Plasmodium falciparum RNA-binding protein, putative (PF3D7_0414500)

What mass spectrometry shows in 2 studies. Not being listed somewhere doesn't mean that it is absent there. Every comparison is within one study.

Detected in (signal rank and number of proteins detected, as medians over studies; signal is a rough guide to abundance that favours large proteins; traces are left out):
* gametocytes	rank 1500 of 4300 (1 study)
* cultured cells	rank 1600 of 4100 (1 study)
* stage V gametocytes	rank 1500 of 2300 (1 study)

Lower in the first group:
* Plasmodium falciparum gametocytes in cultured human red blood cells; GD1 knockout vs wild type, day 3: 2.2x (n=5)
* Plasmodium falciparum gametocytes in cultured human red blood cells; GD1 knockout vs wild type, day 5: 2x (n=5)
* Plasmodium falciparum IGP2 gametocytes in cultured human red blood cells; DPL deletion vs wild type, day 6: 3.4x (n=4)
* Plasmodium falciparum IGP2 gametocytes in cultured human red blood cells; DPL deletion vs wild type, day 9: 6.7x (n=4)
* Plasmodium falciparum IGP2 gametocytes in cultured human red blood cells; DPL deletion vs wild type, day 12: 7.7x (n=4)